psaB, Photosystem I P700 chlorophyll a apoprotein A2, Zea mays

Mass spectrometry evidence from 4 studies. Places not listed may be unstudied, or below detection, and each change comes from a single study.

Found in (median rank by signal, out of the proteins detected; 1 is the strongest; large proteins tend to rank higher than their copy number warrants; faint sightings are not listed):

• leaf	no. 60 of 1400 (2 studies, 19 to 100)
• leaf (Zea mays with Bipolaris maydis)	no. 290 of 680 (1 study)

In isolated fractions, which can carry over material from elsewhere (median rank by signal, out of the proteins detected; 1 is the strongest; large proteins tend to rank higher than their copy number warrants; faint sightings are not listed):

• leaf, depleted of abundant proteins	no. 390 of 2100 (1 study)

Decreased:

• leaves of popcorn maize seedlings of the osmotic-tolerant inbred line 1824-2 | PEG osmotic stress vs control in tolerant line | 4-fold (n=3)
• leaves of popcorn maize seedlings of the osmotic-sensitive inbred line 1877-3 | PEG osmotic stress vs control in sensitive line | 10-fold (n=3)